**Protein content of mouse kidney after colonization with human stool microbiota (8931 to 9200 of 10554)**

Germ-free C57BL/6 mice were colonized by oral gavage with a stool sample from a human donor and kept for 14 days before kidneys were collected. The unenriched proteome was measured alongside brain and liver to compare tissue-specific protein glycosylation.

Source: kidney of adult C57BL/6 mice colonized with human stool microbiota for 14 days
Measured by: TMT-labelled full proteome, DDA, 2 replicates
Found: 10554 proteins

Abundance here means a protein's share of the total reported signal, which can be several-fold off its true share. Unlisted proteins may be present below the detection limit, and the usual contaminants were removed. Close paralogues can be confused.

Plac9 [Q8K262]: 1.9 ppm; Ripor2 [Q80U16]: 1.9 ppm; Paqr8 [Q80ZE5]: 1.9 ppm; Pycr1 [Q922W5]: 1.9 ppm; Skap2 [Q3UND0]: 1.9 ppm; Chia [Q91XA9]: 1.9 ppm; Senp2 [Q91ZX6]: 1.9 ppm; Dact2 [Q7TN08]: 1.9 ppm; Adat3 [Q6PAT0]: 1.9 ppm; Bnip2 [O54940]: 1.9 ppm; Tab3 [Q571K4]: 1.9 ppm; Ybx2 [Q9Z2C8]: 1.9 ppm; Ppara [P23204]: 1.9 ppm; Nrf1 [Q9WU00]: 1.9 ppm; Klhl25 [Q8R2P1]: 1.9 ppm; Card10 [P58660]: 1.9 ppm; Recql5 [Q8VID5]: 1.9 ppm; Kctd5 [Q8VC57]: 1.9 ppm; Plcxd2 [B2RXA1]: 1.9 ppm; Wrap73 [Q9JM98]: 1.9 ppm; Gabra6 [P16305]: 1.9 ppm; Uncharacterized protein C11orf52 homolog (Q9D8L0): 1.9 ppm; Prss1 [Q9Z1R9]: 1.9 ppm; Grpel2 [O88396]: 1.9 ppm; Banp [Q8VBU8]: 1.9 ppm; Clec2d [Q91V08]: 1.9 ppm; Pigw [Q8C398]: 1.9 ppm.
Ppp2r2b [Q6ZWR4]: 1.9 ppm; Ski [Q60698]: 1.9 ppm; Nab1 [Q61122]: 1.9 ppm; Erich1 [E9PY43]: 1.9 ppm; Otof [Q9ESF1]: 1.9 ppm; Hemk1 [Q921L7]: 1.9 ppm; Rassf3 [Q99P51]: 1.9 ppm; Cox10 [Q8CFY5]: 1.9 ppm; Camk2n2 [Q78WH7]: 1.9 ppm; Tarbp1 [E9Q368]: 1.9 ppm; Tmem237 [Q3V0J1]: 1.9 ppm; Pcdhga10 [Q91XY9]: 1.9 ppm; Stambpl1 [Q76N33]: 1.9 ppm; Herpud2 [Q9JJC9]: 1.9 ppm; Gzmf [P08883]: 1.9 ppm; Glrb [P48168]: 1.9 ppm; Pcdhgb6 [Q91XX4]: 1.9 ppm; Grap [Q9CX99]: 1.9 ppm; Slc44a3 [Q921V7]: 1.9 ppm; St3gal4 [Q91Y74]: 1.9 ppm; Grin3a [A2AIR5]: 1.9 ppm; Zfp825 [A0A1Y7VK00]: 1.9 ppm; Cdh19 [E9Q3A7]: 1.9 ppm; Slc11a2 [P49282]: 1.9 ppm; Clec11a [O88200]: 1.9 ppm; Hebp2 [Q9WU63]: 1.9 ppm; Mbip [Q99LQ1]: 1.9 ppm.
Itga2 [Q62469]: 1.9 ppm; Rtl8b [Q9D1F0]: 1.9 ppm; Ccdc117 [Q6PB51]: 1.9 ppm; B630019K06Rik [Q7TNS5]: 1.8 ppm; Tec [P24604]: 1.8 ppm; Swsap1 [Q8VCI7]: 1.8 ppm; Cenpc [P49452]: 1.8 ppm; Cd163 [Q2VLH6]: 1.8 ppm; H2-T23 [P06339]: 1.8 ppm; Tmem30b [Q8BHG3]: 1.8 ppm; Ppdpf [Q9CR37]: 1.8 ppm; Tcp11l2 [Q8K1H7]: 1.8 ppm; Gp1bb [P56400]: 1.8 ppm; Ttl [P38585]: 1.8 ppm; Armh4 [Q8BT18]: 1.8 ppm; Sybu [Q8BHS8]: 1.8 ppm; Lonrf2 [F6ZE64]: 1.8 ppm; Cyp4a32 [A2A8T1]: 1.8 ppm; Cep104 [Q80V31]: 1.8 ppm; Tbxas1 [P36423]: 1.8 ppm; Foxj2 [Q9ES18]: 1.8 ppm; Smarca1 [Q6PGB8]: 1.8 ppm; Slc25a39 [Q9D8K8]: 1.8 ppm; Amd2 [D3Z6H8]: 1.8 ppm; Irf9 [Q61179]: 1.8 ppm; Frs2 [Q8C180]: 1.8 ppm; Phc3 [Q8CHP6]: 1.8 ppm.
Tmem278 [Q3TYP4]: 1.8 ppm; Cacna1g [Q5SUF7]: 1.8 ppm; Arid5a [Q3U108]: 1.8 ppm; Nat8f4 [G5E8L3]: 1.8 ppm; Slc25a48 [Q8BW66]: 1.8 ppm; Arhgap22 [Q8BL80]: 1.8 ppm; Mob3a [Q8BSU7]: 1.8 ppm; Herc6 [F2Z461]: 1.8 ppm; Rragd [Q7TT45]: 1.8 ppm; Adh7 [Q64437]: 1.8 ppm; Lrfn5 [Q8BXA0]: 1.8 ppm; Lcp2 [Q60787]: 1.8 ppm; Rnf146 [Q9CZW6]: 1.8 ppm; Srxn1 [Q9D975]: 1.8 ppm; Ppp1r14b [Q62084]: 1.8 ppm; Rtn2 [O70622]: 1.8 ppm; Ubtd2 [Q6PGH0]: 1.8 ppm; Fbxw8 [Q8BIA4]: 1.8 ppm; Kcnj12 [P52187]: 1.8 ppm; Dusp26 [Q9D700]: 1.8 ppm; Cck [P09240]: 1.8 ppm; Ralgps1 [A2AR50]: 1.8 ppm; Lix1l [Q8BQ89]: 1.8 ppm; Rrn3 [B2RS91]: 1.8 ppm; Efcab7 [Q8VDY4]: 1.8 ppm; Zcchc24 [B2RVL6]: 1.8 ppm; Entpd8 [Q8K0L2]: 1.8 ppm.
Tnfaip3 [Q60769]: 1.8 ppm; Tsku [Q8CBR6]: 1.8 ppm; Hmx3 [P42581]: 1.8 ppm; Entpd7 [Q3TCT4]: 1.8 ppm; Ig kappa chain V-III region 50S10.1 (P03977): 1.8 ppm; Mpeg1 [A1L314]: 1.8 ppm; Sap30 [O88574]: 1.8 ppm; Zfp831 [A2ADM8]: 1.8 ppm; Med28 [Q920D3]: 1.8 ppm; Pcdhga3 [Q91XY5]: 1.8 ppm; Veph1 [A1A535]: 1.8 ppm; Mfsd2a [Q9DA75]: 1.8 ppm; Znf668 [Q8K2R5]: 1.8 ppm; Spp1 [P10923]: 1.8 ppm; Nat14 [Q8BVG8]: 1.8 ppm; Sgsm2 [Q80U12]: 1.8 ppm; Upk2 [P38575]: 1.8 ppm; Trim26 [Q99PN3]: 1.8 ppm; Sgms1 [Q8VCQ6]: 1.8 ppm; Senp6 [Q6P7W0]: 1.8 ppm; Rad1 [Q9QWZ1]: 1.8 ppm; Zbtb38 [Q3LR78]: 1.8 ppm; Ankrd49 [Q8VE42]: 1.8 ppm; Smc6 [Q924W5]: 1.8 ppm; Klhl14 [Q69ZK5]: 1.7 ppm; Saa1 [P05366]: 1.7 ppm; Fan1 [Q69ZT1]: 1.7 ppm.
Tpgs2 [Q66JT5]: 1.7 ppm; Barhl2 [Q8VIB5]: 1.7 ppm; St3gal3 [P97325]: 1.7 ppm; Znf629 [Q6A085]: 1.7 ppm; Tinf2 [Q9QXG9]: 1.7 ppm; Ube2ql1 [A0PJN4]: 1.7 ppm; Plat [P11214]: 1.7 ppm; Epc2 [Q8C0I4]: 1.7 ppm; Thap11 [Q9JJD0]: 1.7 ppm; Serinc5 [Q8BHJ6]: 1.7 ppm; Vwce [Q3U515]: 1.7 ppm; Slc46a1 [Q6PEM8]: 1.7 ppm; Mfsd9 [Q8C0T7]: 1.7 ppm; Serpina1f [Q9DCQ7]: 1.7 ppm; Shld2 [Q3UEN2]: 1.7 ppm; Msrb1 [Q9JLC3]: 1.7 ppm; Furin [P23188]: 1.7 ppm; Klf9 [O35739]: 1.7 ppm; Slc35f3 [Q1LZI2]: 1.7 ppm; Grb10 [Q60760]: 1.7 ppm; Bet1l [O35153]: 1.7 ppm; Syngr1 [O55100]: 1.7 ppm; C1qtnf5 [Q8K479]: 1.7 ppm; Pnp2 [Q9D8C9]: 1.7 ppm; Dtx3 [Q80V91]: 1.7 ppm; Cdkn1c [P49919]: 1.7 ppm; Acvr1b [Q61271]: 1.7 ppm.
Rnf216 [P58283]: 1.7 ppm; Znhit2 [Q9QY66]: 1.7 ppm; Tasor2 [Q5DTT3]: 1.7 ppm; Vstm2b [Q9JME9]: 1.7 ppm; Spint1 [Q9R097]: 1.7 ppm; Ankrd11 [E9Q4F7]: 1.7 ppm; Syndig1 [A2ANU3]: 1.7 ppm; Ing3 [Q8VEK6]: 1.7 ppm; Kcnip3 [Q9QXT8]: 1.7 ppm; Mfap5 [Q9QZJ6]: 1.7 ppm; Haus5 [Q9D786]: 1.7 ppm; Znf609 [Q8BZ47]: 1.7 ppm; Tatdn3 [Q3U1C6]: 1.7 ppm; Sox10 [Q04888]: 1.7 ppm; Hfe [P70387]: 1.7 ppm; Tle4 [Q62441]: 1.7 ppm; Ino80b [Q99PT3]: 1.7 ppm; Dck [P43346]: 1.7 ppm; Loxl2 [P58022]: 1.7 ppm; Cldn8 [Q9Z260]: 1.7 ppm; Dynlt3 [P56387]: 1.7 ppm; Ern1 [Q9EQY0]: 1.7 ppm; Thbs4 [Q9Z1T2]: 1.7 ppm; Mical2 [Q8BML1]: 1.7 ppm; Sp2 [Q9D2H6]: 1.7 ppm; Trim35 [Q8C006]: 1.7 ppm; Rnf130 [Q8VEM1]: 1.7 ppm.
Ticam1 [Q80UF7]: 1.7 ppm; Tdg [P56581]: 1.7 ppm; Alg12 [Q8VDB2]: 1.7 ppm; Nme4 [Q9WV84]: 1.7 ppm; Rchy1 [Q9CR50]: 1.7 ppm; Ano3 [A2AHL1]: 1.7 ppm; Sema6a [O35464]: 1.7 ppm; Msl2 [Q69ZF8]: 1.7 ppm; Aar2 [Q9D2V5]: 1.7 ppm; Ss18l1 [Q8BW22]: 1.7 ppm; Lrrc24 [Q8BHA1]: 1.7 ppm; Ifi211 [P0DOV1]: 1.7 ppm; Ica1l [Q3TY65]: 1.7 ppm; Abcc5 [Q9R1X5]: 1.7 ppm; Efcc1 [Q9JJF6]: 1.7 ppm; Pde7b [Q9QXQ1]: 1.7 ppm; Topbp1 [Q6ZQF0]: 1.7 ppm; Cdh4 [P39038]: 1.7 ppm; Jade2 [Q6ZQF7]: 1.7 ppm; Rnf34 [Q99KR6]: 1.7 ppm; Adgre1 [Q61549]: 1.7 ppm; Nr1d2 [Q60674]: 1.7 ppm; Srd5a2 [Q99N99]: 1.6 ppm; Klf13 [Q9JJZ6]: 1.6 ppm; Wwtr1 [Q9EPK5]: 1.6 ppm; Tgfbr2 [Q62312]: 1.6 ppm; Gmfg [Q9ERL7]: 1.6 ppm.
Mief2 [Q5NCS9]: 1.6 ppm; Scn3a [A2ASI5]: 1.6 ppm; Cldn19 [Q9ET38]: 1.6 ppm; Sulf1 [Q8K007]: 1.6 ppm; Nsa2 [Q9CR47]: 1.6 ppm; Abitram [Q80ZQ9]: 1.6 ppm; Npy5r [O70342]: 1.6 ppm; Zfp362 [B1ASA5]: 1.6 ppm; Drd1 [Q61616]: 1.6 ppm; Uncharacterized protein C3orf62 homolog (Q9D9C7): 1.6 ppm; Hdac8 [Q8VH37]: 1.6 ppm; Lhfpl6 [Q8BM86]: 1.6 ppm; Osmr [O70458]: 1.6 ppm; Nemp1 [Q6ZQE4]: 1.6 ppm; Atrnl1 [Q6A051]: 1.6 ppm; Nts [Q9D3P9]: 1.6 ppm; Tor2a [Q8R1J9]: 1.6 ppm; Erich5 [Q8K0S2]: 1.6 ppm; Efhc1 [Q9D9T8]: 1.6 ppm; Kifc2 [O08672]: 1.6 ppm; Timp2 [P25785]: 1.6 ppm; Acbd7 [Q9D258]: 1.6 ppm; Sall2 [Q9QX96]: 1.6 ppm; Kat14 [Q8CID0]: 1.6 ppm; Sting1 [Q3TBT3]: 1.6 ppm; Cfap251 [E9Q743]: 1.6 ppm; Bend5 [Q8C6D4]: 1.6 ppm.
Atg10 [Q8R1P4]: 1.6 ppm; Gng8 [P63078]: 1.6 ppm; St3gal6 [Q8VIB3]: 1.6 ppm; Trim41 [Q5NCC3]: 1.6 ppm; Lrat [Q9JI60]: 1.6 ppm; Lrtm2 [Q8BGX3]: 1.6 ppm; Slc25a38 [Q91XD8]: 1.6 ppm; Klf12 [O35738]: 1.6 ppm; Zfpm1 [O35615]: 1.6 ppm; Traf5 [P70191]: 1.6 ppm; Gm55978 [A0A1B0GST8]: 1.6 ppm; Slitrk3 [Q810B9]: 1.6 ppm; Hdac7 [Q8C2B3]: 1.6 ppm; Plekhh1 [Q80TI1]: 1.6 ppm; Katnip [Q8C753]: 1.6 ppm; Psmg4 [P0C7N9]: 1.6 ppm; Cc2d2a [Q8CFW7]: 1.6 ppm; Fsaf1 [Q8CIL4]: 1.6 ppm; Lrrc28 [Q3TX51]: 1.6 ppm; Ccnc [Q62447]: 1.6 ppm; Cdh20 [Q9Z0M3]: 1.6 ppm; Scarf2 [P59222]: 1.6 ppm; Nin [Q61043]: 1.6 ppm; Megf8 [P60882]: 1.6 ppm; Nlrp6 [Q91WS2]: 1.6 ppm; Kansl3 [A2RSY1]: 1.6 ppm; Pcdhga7 [Q6DD96]: 1.6 ppm.